C4b (Complement C4-B) in Mus musculus (entries 1 to 174 of 349)

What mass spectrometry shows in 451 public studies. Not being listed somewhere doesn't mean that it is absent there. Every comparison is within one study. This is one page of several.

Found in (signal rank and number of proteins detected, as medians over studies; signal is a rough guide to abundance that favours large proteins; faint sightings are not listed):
blood myeloid cells: no. 48 of 6000 (1 study)
efferent mesenteric lymph: no. 24 of 350 (1 study)
cerebrospinal fluid: no. 39 of 900 (8 studies, middle half 32 to 57)
afferent mesenteric lymph: no. 24 of 330 (1 study)
gonadal adipose tissue: no. 120 of 6400 (1 study)
calvaria: no. 100 of 4600 (1 study)
ascites: no. 91 of 1500 (2 studies, 85 to 97)
kidney glomerulus: no. 230 of 8800 (1 study)
blood serum: no. 52 of 430 (6 studies, 13 to 87)
feces (microbial community with Mus musculus): no. 69 of 750 (1 study)
glomeruli: no. 260 of 9700 (1 study)
peritoneal exudate cells: no. 200 of 4700 (1 study)
tenocytes: no. 250 of 6200 (1 study)
mammary xenograft tumor (Homo sapiens with Mus musculus): no. 320 of 8100 (1 study)
blood plasma: no. 78 of 450 (20 studies, middle half 71 to 93)
peritoneal macrophages: no. 360 of 6800 (1 study)
blood plasma (Mus musculus with Candida albicans): no. 94 of 450 (1 study)
urine: no. 180 of 1300 (2 studies, 51 to 300)
bronchoalveolar lavage fluid: no. 130 of 690 (4 studies, 58 to 160)
aortic arch: no. 260 of 1900 (2 studies, 220 to 290)
diaphragm: no. 470 of 6100 (1 study)
peritoneal fluid: no. 77 of 160 (1 study)
subcutaneous white adipose tissue: no. 510 of 6100 (3 studies, 71 to 1000)
pancreatic ductal adenocarcinoma xenograft (Homo sapiens with Mus musculus): no. 360 of 2800 (1 study)
epididymal white adipose tissue: no. 530 of 4800 (5 studies, 200 to 1300)
C2C12 cells: no. 600 of 6100 (2 studies, 86 to 1100)
cecal submucosal edema: no. 360 of 2100 (1 study)
peritoneal mast cells: no. 550 of 4700 (1 study)
reprogrammed hepatocytes: no. 500 of 3800 (1 study)
thoracic aorta: no. 730 of 7900 (1 study)
heart infarct border zone: no. 450 of 2900 (1 study)
bone marrow-derived macrophages (Mus musculus with Mycobacterium avium): no. 410 of 2100 (1 study)
amniotic fluid: no. 210 of 530 (1 study)
J774A.1 cells: no. 700 of 5900 (1 study)
pelvis: no. 730 of 6100 (1 study)
glomerulus: no. 740 of 6100 (5 studies, 270 to 1300)
forearm bone: no. 760 of 6400 (1 study)
mesangial cells: no. 570 of 3500 (1 study)
back skin dermis: no. 420 of 1900 (1 study)
heart left ventricle: no. 670 of 4600 (4 studies, 390 to 1400)
gonadal white adipose tissue: no. 320 of 1000 (1 study)
muscle stem cells: no. 840 of 6900 (1 study)
aorta: no. 620 of 3600 (5 studies, 540 to 1900)
large intestine: no. 950 of 7300 (1 study)
brain interstitial fluid: no. 250 of 510 (1 study)
ear dermis: no. 500 of 2000 (1 study)
muscle satellite cells: no. 610 of 2700 (1 study)
lung tumor: no. 860 of 5000 (2 studies, 630 to 1100)
subcutaneous adipose tissue: no. 970 of 6200 (2 studies, 860 to 1100)
cecal contents (microbial community with Mus musculus): no. 520 of 1800 (1 study)
bone marrow-derived macrophages: no. 1000 of 6100 (9 studies, middle half 620 to 2300)
hippocampal slice culture: no. 550 of 1800 (1 study)
cerebral microvessels: no. 640 of 2300 (1 study)
lung: no. 1000 of 5800 (17 studies, middle half 520 to 1900)
bone marrow: no. 1200 of 7600 (2 studies, 190 to 2300)
spleen: no. 1200 of 7000 (10 studies, middle half 740 to 2000)
femur: no. 1200 of 6200 (1 study)
adipose tissue: no. 1200 of 6500 (1 study)
GT1-7 cells: no. 930 of 3700 (1 study)
fetal liver HSPCs: no. 880 of 3300 (1 study)
sciatic nerve: no. 1100 of 5500 (6 studies, 810 to 2700)
left atrium: no. 1100 of 5300 (2 studies, 620 to 1600)
visceral adipose tissue: no. 1200 of 6300 (2 studies, 1000 to 1400)
liver: no. 1100 of 4900 (79 studies, middle half 610 to 1500)
pulmonary artery smooth muscle cells: no. 740 of 2200 (1 study)
cancer-associated fibroblasts: no. 1200 of 5500 (1 study)
right atrium: no. 1200 of 5500 (2 studies, 570 to 1900)
abscess interface (Mus musculus with Staphylococcus aureus): no. 780 of 2200 (1 study)
blood basophils: no. 1000 of 3700 (1 study)
heart: no. 1100 of 3700 (29 studies, middle half 790 to 1600)
small mesenteric artery: no. 570 of 1100 (1 study)
microglia: no. 1500 of 7400 (3 studies, 500 to 2200)
peripheral nerve: no. 960 of 2900 (1 study)
colon (Mus musculus with Citrobacter rodentium): no. 1200 of 4700 (1 study)
cortical GFP-negative cells: no. 1200 of 3900 (2 studies, 710 to 1600)
tendon: no. 1000 of 3000 (2 studies)
skin: no. 990 of 2700 (3 studies, 440 to 3400)
rectus femoris muscle: no. 990 of 2700 (1 study)
neuroblastoma tumor: no. 1800 of 8200 (2 studies, 1200 to 2300)
glomerular endothelial cells: no. 1200 of 4000 (1 study)
hepatocytes: no. 1400 of 5300 (4 studies, 470 to 2700)
colon: no. 1300 of 4400 (8 studies, middle half 900 to 2700)
gonadal white adipocytes: no. 1800 of 7600 (1 study)
saliva: no. 1100 of 2700 (1 study)
muscle: no. 1300 of 3500 (2 studies, 1000 to 1500)
kidney cortex: no. 940 of 1800 (1 study)
primary hepatocytes: no. 1600 of 4900 (2 studies, 1100 to 2100)
Hoxb8-FL cells: no. 1100 of 2600 (1 study)
lacrimal gland: no. 870 of 1500 (1 study)
cortex: no. 1900 of 6700 (1 study)
CLU177 cells: no. 1500 of 4100 (1 study)
kidney abscess (Mus musculus with Staphylococcus aureus): no. 1000 of 2100 (1 study)
brown adipose tissue: no. 1600 of 4500 (10 studies, middle half 1100 to 2000)
hepatoma cells: no. 2200 of 8600 (1 study)
cortico-hippocampal neurons: no. 1500 of 3800 (1 study)
pancreatic islets: no. 2000 of 7200 (4 studies, 510 to 4600)
cardiomyocytes: no. 1800 of 5800 (2 studies, 660 to 3000)
hippocampal graft (Homo sapiens with Mus musculus): no. 2100 of 7600 (1 study)
ovary: no. 2000 of 6900 (2 studies, 1700 to 2300)
superior mesenteric artery: no. 1200 of 2400 (1 study)
small intestine: no. 1900 of 6000 (2 studies, 410 to 3400)
cortical astrocytes: no. 2000 of 6500 (1 study)
monocytic MDSCs: no. 1100 of 1900 (1 study)
alveolar macrophages: no. 1600 of 4000 (1 study)
pancreas: no. 2100 of 7000 (3 studies, 1100 to 2700)
ileum: no. 1900 of 6100 (1 study)
kidney (Mus musculus with Mouse kidney parvovirus): no. 1100 of 2100 (1 study)
Pfa1 embryonic fibroblasts: no. 1300 of 2800 (1 study)
aortic root: no. 1300 of 2400 (1 study)
paw skin: no. 2200 of 6900 (2 studies, 1600 to 2700)
kidney: no. 1900 of 5500 (22 studies, middle half 1300 to 2900)
thalamus: no. 2400 of 8800 (1 study)
sperm: no. 1800 of 4700 (2 studies, 1700 to 1900)
bloodstream-form parasites (Trypanosoma brucei brucei with Mus musculus): no. 2000 of 5300 (1 study)
submandibular gland: no. 1700 of 3900 (1 study)
tibialis anterior muscle: no. 1200 of 1900 (1 study)
macrophages: no. 2100 of 5500 (2 studies, 1600 to 2700)
lymph node fibroblastic reticular cells: no. 1500 of 2800 (1 study)
embryonic fibroblasts: no. 2400 of 6700 (8 studies, middle half 1300 to 3600)
sublingual gland: no. 1800 of 3900 (1 study)
γδT17 cells: no. 2300 of 6100 (1 study)
skeletal muscle: no. 1800 of 3800 (9 studies, middle half 1700 to 2500)
late 1-cell embryo: no. 2200 of 5200 (2 studies, 1900 to 2400)
left ventricle: no. 2100 of 4800 (5 studies, 990 to 2900)
prefrontal cortex: no. 2300 of 5500 (2 studies, 1500 to 3100)
soleus muscle: no. 2100 of 4500 (6 studies, 990 to 3200)
stomach: no. 2800 of 7700 (3 studies, 620 to 3300)
testis: no. 3000 of 8400 (5 studies, 2300 to 4700)
dentate gyrus: no. 2200 of 4700 (1 study)
proximal colon: no. 2600 of 5900 (1 study)
brain endothelial cells: no. 2900 of 7200 (1 study)
RAW264.7 cells: no. 2100 of 3800 (2 studies, 990 to 3200)
brain: no. 2700 of 6400 (16 studies, middle half 1700 to 3500)
hippocampus: no. 2700 of 6300 (12 studies, middle half 2000 to 3200)
reticulocytes: no. 1700 of 2500 (1 study)
back skin: no. 2100 of 3600 (1 study)
dorsal root ganglion: no. 3100 of 7900 (3 studies, 2900 to 3500)
ML-1 cells: no. 2900 of 7000 (1 study)
gastrocnemius muscle: no. 2100 of 3500 (2 studies, 960 to 3200)
circle of Willis: no. 2200 of 4000 (1 study)
spinal cord macrophages: no. 3200 of 8400 (1 study)
late 2-cell embryo: no. 2600 of 5200 (2 studies, 2300 to 2800)
muscle-tendon junction: no. 2100 of 3400 (1 study)
right ventricle: no. 2500 of 4900 (3 studies, 1100 to 2700)
distal colon: no. 2800 of 6000 (1 study)
intestine: no. 2800 of 6000 (4 studies, 1200 to 3800)
nucleus accumbens: no. 2700 of 5400 (1 study)
primary neurons: no. 3500 of 9200 (1 study)
cortical thymic epithelial cells: no. 2000 of 2900 (1 study)
podocytes: no. 2800 of 5500 (2 studies, 2100 to 3500)
cerebral cortex: no. 3100 of 7000 (3 studies, 1400 to 4900)
cortical cultures: no. 2400 of 4200 (1 study)
jejunum: no. 3300 of 7600 (2 studies, 2000 to 4700)
mast cells: no. 3200 of 6600 (1 study)
MII oocytes: no. 2900 of 5200 (2 studies, 2200 to 3500)
striatum: no. 3300 of 7000 (2 studies, 3000 to 3600)
Hepa 1-6 cells: no. 3600 of 7800 (1 study)
CD8+ T cells: no. 3500 of 6900 (2 studies)
nucleus pulposus: no. 2800 of 4300 (1 study)
IMG microglial cells: no. 3800 of 7700 (2 studies, 2800 to 4700)
NSC-34 cells: no. 3500 of 6300 (1 study)
colon epithelial cells: no. 3900 of 7700 (1 study)
thymus: no. 4000 of 7900 (2 studies, 3500 to 4500)
cecum: no. 2900 of 4200 (1 study)
N9 microglia: no. 3600 of 6300 (1 study)
marginal zone B cells: no. 3200 of 4900 (1 study)
splenic marginal zone B cells: no. 3200 of 4900 (1 study)
kidney tubules: no. 3800 of 6100 (2 studies, 3600 to 4000)
MEF cells: no. 3500 of 5100 (1 study)
colon epithelium (Mus musculus with Citrobacter rodentium): no. 4000 of 6300 (1 study)
NIH-3T3 cells: no. 4000 of 6200 (2 studies, 3400 to 4700)
spleen B cells: no. 4000 of 5900 (2 studies, 3500 to 4500)
B16-F10 cells: no. 4600 of 7400 (1 study)
liver sinusoidal endothelial cells: no. 4400 of 6500 (1 study)